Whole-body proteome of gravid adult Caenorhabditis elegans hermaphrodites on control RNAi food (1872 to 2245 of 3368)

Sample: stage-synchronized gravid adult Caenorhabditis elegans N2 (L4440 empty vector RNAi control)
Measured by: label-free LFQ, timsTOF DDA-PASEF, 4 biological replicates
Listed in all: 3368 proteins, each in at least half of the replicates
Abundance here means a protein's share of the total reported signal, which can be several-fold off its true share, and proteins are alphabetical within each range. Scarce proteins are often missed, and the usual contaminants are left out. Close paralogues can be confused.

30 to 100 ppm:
accD, acetyl-CoA carboxylase subunit beta
acl-1, Putative 1-acyl-sn-glycerol-3-phosphate acyltransferase acl-1
acnB, aconitate hydratase
acox-1.2, Acyl-coenzyme A oxidase acox-1.2
actP, acetate permease
agp, glucose-1-phosphatase/inositol phosphatase
ajm-1, Apical junction molecule ajm-1
allo-1, Allophagy receptor allo-1
argG, argininosuccinate synthase
arx-4, Probable actin-related protein 2/3 complex subunit 2
atg-18, Autophagy-related protein 18
bcp, thioredoxin-dependent thiol peroxidase
best-14, Bestrophin homolog 14
C08B6.8, Probable oligoribonuclease
carB, carbamoyl-phosphate synthase large subunit
ccf-1, CCR4-NOT transcription complex subunit 7
cdc-73, Cell division cycle protein 73
cec-1, Chromo domain-containing protein cec-1
chch-3, MICOS complex subunit MIC19
chp-1, Cysteine and histidine-rich domain-containing protein 1
clec-91, C-type lectin domain-containing protein 91
coq-5, 2-methoxy-6-polyprenyl-1,4-benzoquinol methylase, mitochondrial
csgG, outer membrane lipoprotein
csn-2, COP9 signalosome complex subunit 2
csnk-1, Casein kinase I gamma
ctsa-3.1, Serine carboxypeptidase ctsa-3.1
cwc-15, Spliceosome-associated protein CWC15 homolog
cyoB, cytochrome o ubiquinol oxidase subunit I
cysJ, sulfite reductase, alpha subunit, flavoprotein
cysl-3, Cysteine synthase 3
cysQ, PAPS (adenosine 3-phosphate 5-phosphosulfate) 3(2),5-bisphosph
czw-1, Centromere/kinetochore protein zw10 homolog
dacC, D-alanyl-D-alanine carboxypeptidase (penicillin-binding protein 6a)
dadA, D-amino acid dehydrogenase small subunit
daf-31, N-alpha-acetyltransferase daf-31
dcap-1, mRNA-decapping enzyme 1
dcs-1, m7GpppX diphosphatase
ddi-1, Protein DDI1 homolog 1
dhrs-4, Dehydrogenase/reductase SDR family member 4
disl-2, DIS3-like exonuclease 2
dnaN, DNA polymerase III subunit beta
dnc-2, Probable dynactin subunit 2
dnj-20, DnaJ homolog dnj-20
dpf-2, Dipeptidyl peptidase family member 2
eda, keto-hydroxyglutarate-aldolase/keto-deoxy-phosphogluconate aldolase
emb-5, Suppressor of Ty 6 homolog
epg-3, Ectopic P granules protein 3
F07F6.4, Uncharacterized protein F07F6.4
F09E5.8, Pyridoxal phosphate homeostasis protein
F14E5.2, Golgi apparatus protein 1 homolog
F23B12.7, Uncharacterized protein F23B12.7
F25B5.6, Putative folylpolyglutamate synthase
F27D4.4, Zinc finger CCCH domain-containing protein 15 homolog
F54C8.7, Uncharacterized protein F54C8.7
F55F8.3, Periodic tryptophan protein 2 homolog
F56F10.1, Putative serine protease F56F10.1
fabF, 3-oxoacyl-(acyl carrier protein) synthase
fce-1, CAAX prenyl protease 1 homolog
frdA, fumarate reductase
ftsE, predicted transporter subunit: ATP-binding component of ABC superf
ftsY, fused Signal Recognition Particle (SRP) receptor: membrane binding
fumC, fumarate hydratase
galU, glucose-1-phosphate uridylyltransferase
gldi-11, SURF6 homolog gldi-11
glgC, glucose-1-phosphate adenylyltransferase
glk, glucokinase
gop-2, GPN-loop GTPase 1
gpch-1, G patch domain-containing protein 1 homolog
gpd-1, Glyceraldehyde-3-phosphate dehydrogenase 1
gpt, xanthine phosphoribosyltransferase
gsp-1, Serine/threonine-protein phosphatase PP1-alpha
gst-42, Probable maleylacetoacetate isomerase
hcf-1, Host cell factor homolog hcf-1
hemX, predicted uroporphyrinogen III methylase
him-1, Structural maintenance of chromosomes protein 1
hipr-1, Huntington interacting protein related 1
hmg-3, FACT complex subunit ssrp1-B
hsdM, DNA methylase M
ifd-2, Intermediate filament protein ifd-2
itr-1, Inositol 1,4,5-trisphosphate receptor itr-1
K07C11.7, UPF0046 protein K07C11.7
K12H4.3, Ribosome biogenesis protein BRX1 homolog
kdgR, predicted DNA-binding transcriptional regulator
kgb-1, GLH-binding kinase 1
lem-2, LEM protein 2
lepB, leader peptidase (signal peptidase I)
ligA, NAD-dependent DNA ligase LigA
lin-5, Spindle apparatus protein lin-5
lst-4, Sorting nexin lst-4
maeB, malic enzyme
mask-1, Ankyrin repeat and KH domain-containing protein mask-1
mboa-6, Lysophospholipid acyltransferase 5
mca-1, Plasma membrane calcium-transporting ATPase mca-1
mdoG, glucan biosynthesis protein, periplasmic
mek-1, Dual specificity mitogen-activated protein kinase kinase mek-1
mlc-4, Myosin regulatory light chain
mmaa-1, Methylmalonic aciduria type A homolog, mitochondrial
mpk-1, Mitogen-activated protein kinase mpk-1
mppA, murein tripeptide (L-ala-gamma-D-glutamyl-meso-DAP) transporter sub
mrg-1, Mortality factor related protein 1
mrps-7, Small ribosomal subunit protein uS7m
narY, nitrate reductase 2 (NRZ), beta subunit
ncbp-1, Nuclear cap-binding protein subunit 1
ncs-2, Neuronal calcium sensor 2
nduf-7, Probable NADH dehydrogenase [ubiquinone] iron-sulfur protein 7, mitochondrial
npp-10, Nuclear pore complex protein Nup98-Nup96
npp-18, Nucleoporin SEH1
npp-25, Transmembrane protein 33 homolog
nrdA, ribonucleotide-diphosphate reductase alpha subunit
nrf-6, Nose resistant to fluoxetine protein 6
nuoC, NADH:ubiquinone oxidoreductase, chain C,D
nuoG, NADH dehydrogenase subunit G
nxf-1, Nuclear RNA export factor 1
otub-1, Ubiquitin thioesterase otubain-like
panB, 3-methyl-2-oxobutanoate hydroxymethyltransferase
panC, pantoate-beta-alanine ligase
pat-2, Integrin alpha pat-2
pflA, pyruvate formate lyase activating enzyme 1
phoP, DNA-binding response regulator in two-component regulatory system
pkc-2, Protein kinase C-like 2
pntA, NAD(P) transhydrogenase subunit alpha
pps-1, Bifunctional 3'-phosphoadenosine 5'-phosphosulfate synthase pps-1
pqiB, paraquat-inducible protein B
prmt-5, Protein arginine N-methyltransferase 5
pro-1, Pre-rRNA-processing protein pro-1
prp-8, Pre-mRNA-splicing factor 8 homolog
puf-5, Pumilio domain-containing protein 5
purR, DNA-binding transcriptional repressor, hypoxanthine-binding
purU, formyltetrahydrofolate deformylase
pycr-4, Putative pyrroline-5-carboxylate reductase 4
rae-1, mRNA export factor rae-1
rfaE, fused heptose 7-phosphate kinase/heptose 1-phosphate adenyltransfe
rha-1, ATP-dependent RNA helicase A
rob, DNA-binding transcriptional activator
rpb-2, DNA-directed RNA polymerase II subunit RPB2
rpb-5, DNA-directed RNA polymerases I, II, and III subunit RPABC1
rpmE, 50S ribosomal subunit protein L31
rpsK, 30S ribosomal protein S11
rpsT, 30S ribosomal protein S20
rrmB, 16S rRNA m5C967 methyltransferase, S-adenosyl-L-methionine-dependen
rsp-2, Probable splicing factor, arginine/serine-rich 2
sds-22, Protein phosphatase 1 regulatory subunit SDS22 homolog
sem-5, Sex muscle abnormal protein 5
sfcA, malate dehydrogenase, (decarboxylating, NAD-requiring) (malic enzy
slt, lytic murein transglycosylase, soluble
smc-3, Structural maintenance of chromosomes protein 3
snr-3, Probable small nuclear ribonucleoprotein Sm D1
spcs-2, Signal peptidase complex subunit 2
stim-1, Stromal interaction molecule 1
sucA, alpha-ketoglutarate decarboxylase
sufB, component of SufBCD complex
sur-6, Serine/threonine-protein phosphatase 2A regulatory subunit sur-6
T24H10.1, Putative transcription elongation factor S-II
tam, trans-aconitate 2-methyltransferase
tax-6, Serine/threonine-protein phosphatase 2B catalytic subunit
tesB, acyl-CoA thioesterase II
tktA, transketolase 1, thiamin-binding
tns-1, Tensin homolog
toe-1, HEAT repeat-containing protein 1 homolog
tofu-6, Embryonic developmental protein tofu-6
tomm-22, Mitochondrial import receptor subunit TOM22 homolog
tppp-1, Tubulin polymerization-promoting protein homolog
treA, periplasmic trehalase
trxA, thioredoxin
ttll-12, Tubulin--tyrosine ligase-like protein 12
uba-2, SUMO-activating enzyme subunit uba-2
ubc-9, SUMO-conjugating enzyme UBC9
ubr-1, E3 ubiquitin-protein ligase ubr-1
ubxn-3, UBX domain-containing protein 3
ubxn-6, UBX domain-containing protein 6
ufd-2, Ubiquitin conjugation factor E4 ufd-2
ufl-1, E3 UFM1-protein ligase 1 homolog
ugt-46, Putative UDP-glucuronosyltransferase ugt-46
unc-11, Phosphatidylinositol-binding clathrin assembly protein unc-11
unc-43, Calcium/calmodulin-dependent protein kinase type II
unc-94, Tropomodulin
unc-95, LIM domain-containing protein unc-95
upp, uracil phosphoribosyltransferase
vha-7, V-type proton ATPase 116 kDa subunit a 4
vps-28, Vacuolar protein sorting-associated protein 28 homolog
WBGene00000158, AP-1 complex subunit gamma
WBGene00000170
WBGene00000201, Actin-related protein 2\/3 complex subunit
WBGene00000527
WBGene00000693
WBGene00000696
WBGene00000780
WBGene00000888, Peptidyl-prolyl cis-trans isomerase
WBGene00000889, Peptidyl-prolyl cis-trans isomerase E
WBGene00000961
WBGene00000976
WBGene00000993
WBGene00001151
WBGene00001196
WBGene00001329
WBGene00001330
WBGene00001819
WBGene00001829
WBGene00003025
WBGene00003065
WBGene00003085
WBGene00003129, Methionine aminopeptidase
WBGene00003410
WBGene00003422
WBGene00003577
WBGene00003787
WBGene00003792
WBGene00003793
WBGene00003957
WBGene00003959
WBGene00004058
WBGene00004087
WBGene00004167
WBGene00004188
WBGene00004193
WBGene00004338
WBGene00004339
WBGene00004358
WBGene00004390
WBGene00004705
WBGene00004995
WBGene00006589
WBGene00006698
WBGene00007508, Aminoacylase
WBGene00007564
WBGene00007587
WBGene00007588
WBGene00007593
WBGene00008131
WBGene00008371
WBGene00008400
WBGene00008428
WBGene00008948, Uridine kinase
WBGene00008979
WBGene00009118
WBGene00009207
WBGene00009259
WBGene00009369
WBGene00009396
WBGene00009784
WBGene00009920, Anion exchange protein
WBGene00010272
WBGene00010306
WBGene00010383, Sulfurtransferase
WBGene00010416, Phosphotransferase
WBGene00010435
WBGene00010678, Translocon-associated protein subunit beta
WBGene00010713
WBGene00010793
WBGene00010924
WBGene00010941, Glutathione synthetase
WBGene00011003
WBGene00011274
WBGene00011308
WBGene00011507, Ubiquitin carboxyl-terminal hydrolase
WBGene00011522
WBGene00011560
WBGene00011587, Aminopeptidase
WBGene00011722
WBGene00011758
WBGene00011880
WBGene00011883
WBGene00012121
WBGene00012148
WBGene00012244
WBGene00012258
WBGene00012393
WBGene00012445, Carboxypeptidase
WBGene00012697
WBGene00012829
WBGene00012858
WBGene00012868
WBGene00012909
WBGene00012911, Putative 1-acyl-sn-glycerol-3-phosphate acyltransferase acl-7
WBGene00012992
WBGene00013020
WBGene00013029, Glutaredoxin
WBGene00013164
WBGene00013289
WBGene00013297
WBGene00013544, U3 small nucleolar ribonucleoprotein protein MPP10
WBGene00013654, Purple acid phosphatase
WBGene00013947
WBGene00013997
WBGene00015074
WBGene00015181
WBGene00015561
WBGene00015930
WBGene00016060
WBGene00016378
WBGene00016443
WBGene00016511
WBGene00016848
WBGene00017012, long-chain-fatty-acid-CoA lig
WBGene00017210
WBGene00017435
WBGene00017825
WBGene00018146
WBGene00018164
WBGene00018187
WBGene00018604
WBGene00018700
WBGene00018853
WBGene00018953
WBGene00019003
WBGene00019232, Putative UDP-glucuronosyltransferase ugt-13
WBGene00019276
WBGene00019361
WBGene00019465, Putative 1-acyl-sn-glycerol-3-phosphate acyltransferase acl-14
WBGene00019599
WBGene00019713
WBGene00019978
WBGene00020089
WBGene00020102
WBGene00020195
WBGene00020339
WBGene00020633
WBGene00020696, Alpha-1,4 glucan phosphorylase
WBGene00020796
WBGene00020932, Dihydroorotate dehydrogenase (quinone), mitochondrial
WBGene00020936
WBGene00021004
WBGene00021024, MICOS complex subunit MIC13
WBGene00021074
WBGene00021334
WBGene00021442
WBGene00021487
WBGene00021506, Transmembrane 9 superfamily member
WBGene00021660
WBGene00021743
WBGene00021779
WBGene00021811
WBGene00021828
WBGene00021899
WBGene00021975
WBGene00022127, Receptor expression-enhancing protein
WBGene00022134
WBGene00022150
WBGene00022188
WBGene00022253
WBGene00022260
WBGene00022281
WBGene00022361
WBGene00022453
WBGene00022774
WBGene00044019
WBGene00044069
WBGene00044081
WBGene00045418
WBGene00050941
WBGene00077771
xthA, exonuclease III
Y47D3A.21, Density-regulated protein homolog
Y48B6A.1, Ribosome biogenesis protein BOP1 homolog
ybdK, gamma-glutamyl:cysteine ligase
yccU, predicted CoA-binding protein with NAD(P)-binding Rossmann-fold dom
yciO, hypothetical protein
yddS, D-ala-D-a la transporter subunit
ydjA, predicted oxidoreductase
yebC, hypothetical protein
yehZ, predicted transporter subunit: periplasmic-binding component of AB
yfdW, formyl-coenzyme A transferase
yggG, predicted peptidase
yggL, hypothetical protein
yhjG, predicted outer membrane biogenesis protein
yjdC, predicted transcriptional regulator
yliJ, predicted glutathione S-transferase
ymbA, hypothetical protein
yncE, hypothetical protein
yrdA, hypothetical protein
ZK353.9, PITH domain-containing protein ZK353.9
ZK512.7, Uncharacterized protein ZK512.7
ZK550.6, Probable phytanoyl-CoA dioxygenase
ZK795.3, Brix domain-containing protein ZK795.3